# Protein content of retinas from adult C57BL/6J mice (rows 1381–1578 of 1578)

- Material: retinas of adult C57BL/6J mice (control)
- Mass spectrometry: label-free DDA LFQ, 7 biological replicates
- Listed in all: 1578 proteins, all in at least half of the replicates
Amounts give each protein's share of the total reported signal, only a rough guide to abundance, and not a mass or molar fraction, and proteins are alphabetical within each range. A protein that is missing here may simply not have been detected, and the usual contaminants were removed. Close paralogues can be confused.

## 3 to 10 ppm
gene	protein name
Aarsd1	Alanyl-tRNA editing protein Aarsd1
Ablim2	Actin-binding LIM protein 2
Actr1a	Alpha-centractin
Adgrl1	Adhesion G protein-coupled receptor L1
Adss2	Adenylosuccinate synthetase isozyme 2
Agap3	Arf-GAP with GTPase, ANK repeat and PH domain-containing protein 3
Agl	Amylo-1,6-glucosidase, 4-alpha-glucanotransferase
Agrn	Agrin
Ahcyl1	S-adenosylhomocysteine hydrolase-like protein 1
Ahsa1	Activator of 90 kDa heat shock protein ATPase homolog 1
Ak3	GTP:AMP phosphotransferase AK3, mitochondrial
Akap12	A-kinase anchor protein 12
Aldh3a2	Aldehyde dehydrogenase family 3 member A2
Ap2s1	AP-2 complex subunit sigma
Apoa4	Apolipoprotein A-IV
Arfip1	Arfaptin-1
Arhgap32	Rho GTPase-activating protein 32
Atp8a2/Atp8a1	Phospholipid-transporting ATPase IB
Bbip1	BBSome interacting protein 1
Bbs4	BBSome complex member BBS4
Blmh	Bleomycin hydrolase
Brd8	Bromodomain-containing protein 8
Cap2	Adenylyl cyclase-associated protein 2
Caskin1	Caskin-1
Cat	Catalase
Cdc5l	Cell division cycle 5-like protein
Cfl2	Cofilin-2
Chd4	Chromodomain-helicase-DNA-binding protein 4
Ckap4	Cytoskeleton-associated protein 4
Copb2	Coatomer subunit beta'
Cope	Coatomer subunit epsilon
Coro1c	Coronin-1C
Cpe	Carboxypeptidase E
Cxadr	Coxsackievirus and adenovirus receptor homolog
Cyb5a	Cytochrome b5
Dbn1	Drebrin
Dcaf8	DDB1- and CUL4-associated factor 8
Ddx21	Nucleolar RNA helicase 2
Dido1	Death-inducer obliterator 1
Diras2	GTP-binding protein Di-Ras2
Dmd	Dystrophin
Eef1e1	Eukaryotic translation elongation factor 1 epsilon-1
Eif4a3	Eukaryotic initiation factor 4A-III
Eif6	Eukaryotic translation initiation factor 6
Endod1	Endonuclease domain-containing 1 protein
Ephb2	Ephrin type-B receptor 2
Epn1	Epsin-1
Eps15	Epidermal growth factor receptor substrate 15
Ermn	Ermin
Ezr	Ezrin
Fmr1	Fragile X messenger ribonucleoprotein 1
Fxr1/Fxr2	RNA-binding protein FXR1
Gak	Cyclin-G-associated kinase
Gatad2a	Transcriptional repressor p66 alpha
Gba2	Non-lysosomal glucosylceramidase
Get3	ATPase GET3
Get4	Golgi to ER traffic protein 4 homolog
Glg1	Golgi apparatus protein 1
Gna11	Guanine nucleotide-binding protein subunit alpha-11
Gnai1/Gnai3	Guanine nucleotide-binding protein G(i) subunit alpha-1
Gnl1	Guanine nucleotide-binding protein-like 1
Gprin1	G protein-regulated inducer of neurite outgrowth 1
Grcc10	Protein C10
Gstm5	Glutathione S-transferase Mu 5
Gtf2a1	Transcription initiation factor IIA subunit 1
Gtf2f2	General transcription factor IIF subunit 2
Gtf2i	General transcription factor II-I
Hmox2	Heme oxygenase 2
Hnrnpdl	Heterogeneous nuclear ribonucleoprotein D-like
Hnrnpul1	Heterogeneous nuclear ribonucleoprotein U-like protein 1
Hsd17b12	Very-long-chain 3-oxoacyl-CoA reductase
Htra2	Serine protease HTRA2, mitochondrial
Huwe1	E3 ubiquitin-protein ligase HUWE1
Hyou1	Hypoxia up-regulated protein 1
Idh3g	Isocitrate dehydrogenase [NAD] subunit gamma 1, mitochondrial
Ighg1	Ig gamma-1 chain C region secreted form
Ighm	Immunoglobulin heavy constant mu
Itih4	Inter alpha-trypsin inhibitor, heavy chain 4
Jup	Junction plakoglobin
Kctd12	BTB/POZ domain-containing protein KCTD12
Kif1b	Kinesin-like protein KIF1B
Klc4	Kinesin light chain 4
Kmt5c	Histone-lysine N-methyltransferase KMT5C
Kpna3	Importin subunit alpha-4
Lancl2	LanC-like protein 2
Lrpprc	Leucine-rich PPR motif-containing protein, mitochondrial
Luc7l	Putative RNA-binding protein Luc7-like 1
M6pr	Cation-dependent mannose-6-phosphate receptor
Madd	MAP kinase-activating death domain protein
Map7	Ensconsin
Mapre1	Microtubule-associated protein RP/EB family member 1
Mea1	Male-enhanced antigen 1
Mfap1b/Mfap1a	Microfibrillar-associated protein 1B
Mpc2	Mitochondrial pyruvate carrier 2
Mpi	Mannose-6-phosphate isomerase
Mt1	Metallothionein-1
Mt2	Metallothionein-2
Mtap	S-methyl-5'-thioadenosine phosphorylase
Mtarc2	Mitochondrial amidoxime reducing component 2
Mthfd1l	Monofunctional C1-tetrahydrofolate synthase, mitochondrial
Mtmr9	Myotubularin-related protein 9
Mtrex	Exosome RNA helicase MTR4
Necab2	N-terminal EF-hand calcium-binding protein 2
Nit2	Omega-amidase NIT2
Npc1	NPC intracellular cholesterol transporter 1
Numa1	Nuclear mitotic apparatus protein 1
Nup155	Nuclear pore complex protein Nup155
Obp1a	Odorant-binding protein 1a
Obp1b	Odorant-binding protein 1b
Optc	Opticin
Pck2	Phosphoenolpyruvate carboxykinase [GTP], mitochondrial
Pde1b	Dual specificity calcium/calmodulin-dependent 3',5'-cyclic nucleotide phosphodiesterase 1B
Pdia4	Protein disulfide-isomerase A4
Pdlim1	PDZ and LIM domain protein 1
Pi4ka	Phosphatidylinositol 4-kinase alpha
Plekha7	Pleckstrin homology domain-containing family A member 7
Pmm2	Phosphomannomutase 2
Pnkp	Bifunctional polynucleotide phosphatase/kinase
Polr2a	DNA-directed RNA polymerase II subunit RPB1
Pon1	Serum paraoxonase/arylesterase 1
Ppp3ca	Protein phosphatase 3 catalytic subunit alpha
Prkar1a	cAMP-dependent protein kinase type I-alpha regulatory subunit
Prkar2b	cAMP-dependent protein kinase type II-beta regulatory subunit
Psmb1	Proteasome subunit beta type-1
Psmb3	Proteasome subunit beta type-3
Q80X32	UPF0461 protein C5orf24 homolog
Q91V76	Ester hydrolase C11orf54 homolog
QNG1	Queuosine 5'-phosphate N-glycosylase/hydrolase
Rab11fip5	Rab11 family-interacting protein 5
Rab5a	Ras-related protein Rab-5A
Racgap1	Rac GTPase-activating protein 1
Rae1	mRNA export factor
Rbx1	E3 ubiquitin-protein ligase RBX1
Rdh5	Retinol dehydrogenase 5
Rogdi	Protein rogdi homolog
Rpl30	Large ribosomal subunit protein eL30
Rpl36a	Large ribosomal subunit protein eL42
Rpl9	Large ribosomal subunit protein uL6
Rpn2	Dolichyl-diphosphooligosaccharide--protein glycosyltransferase subunit 2
Rps23	Small ribosomal subunit protein uS12
Rtn1	Reticulon-1
Sbno2	Protein strawberry notch homolog 2
Scgn	Secretagogin
Sec16a	Protein transport protein Sec16A
Sec23a	Protein transport protein Sec23A
Sec24c	SEC24 homolog C, COPII coat complex component
Sec61g	Protein transport protein Sec61 subunit gamma
Sf3b1	Splicing factor 3B subunit 1
Sh3glb2	Endophilin-B2
Slc12a2	Solute carrier family 12 member 2
Slc27a1	Long-chain fatty acid transport protein 1
Smarce1	SWI/SNF-related matrix-associated actin-dependent regulator of chromatin subfamily E member 1
Snap47	Synaptosomal-associated protein 47
Snca	Alpha-synuclein
Snrpc	U1 small nuclear ribonucleoprotein C
Snx6	Sorting nexin-6
Srprb	Signal recognition particle receptor subunit beta
Stk24/Stk25	Serine/threonine-protein kinase 24
Stxbp5	Syntaxin-binding protein 5
Sugp2	SURP and G-patch domain-containing protein 2
Tars1	Threonine--tRNA ligase 1, cytoplasmic
Tbl2	Transducin beta-like protein 2
Thnsl1	Threonine synthase-like 1
Thop1	Thimet oligopeptidase
Tjp2	Tight junction protein 2
Tln1	Talin-1
Tns3	Tensin-3
Tor1aip1	Torsin-1A-interacting protein 1
Tpp2	Tripeptidyl-peptidase 2
Tsn	Translin
Txnrd1	Thioredoxin reductase 1, cytoplasmic
Ube2o	(E3-independent) E2 ubiquitin-conjugating enzyme UBE2O
Uqcc2	Ubiquinol-cytochrome c reductase complex assembly factor 2
Usp4/Usp11/Usp15	Ubiquitin carboxyl-terminal hydrolase 4
Usp7	Ubiquitin carboxyl-terminal hydrolase 7
Vwa5a	von Willebrand factor A domain-containing protein 5A
Xpo7	Exportin-7
Ybx1	Y-box-binding protein 1
Ybx3	Y-box-binding protein 3
Zc3h4	Zinc finger CCCH domain-containing protein 4
Znf428	Zinc finger protein 428

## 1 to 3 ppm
symbol	description
Amdhd2	N-acetylglucosamine-6-phosphate deacetylase
Bcas2	Pre-mRNA-splicing factor SPF27
Ech1	Delta(3,5)-Delta(2,4)-dienoyl-CoA isomerase, mitochondrial
Fahd1	Oxaloacetate tautomerase FAHD1, mitochondrial
L1cam	Neural cell adhesion molecule L1
Lrg1	Leucine-rich HEV glycoprotein
Lypla2	Acyl-protein thioesterase 2
Mpz	Myelin protein P0
Mrps5	Small ribosomal subunit protein uS5m
Ndufb9	NADH dehydrogenase [ubiquinone] 1 beta subcomplex subunit 9
Pip5k1c	Phosphatidylinositol 4-phosphate 5-kinase type-1 gamma
Ppfia3	Liprin-alpha-3
Q6PIU9	Uncharacterized protein FLJ45252 homolog
RTRAF	RNA transcription, translation and transport factor protein
Surf4	Surfeit locus protein 4
Tagln2	Transgelin-2
Tpbg	Trophoblast glycoprotein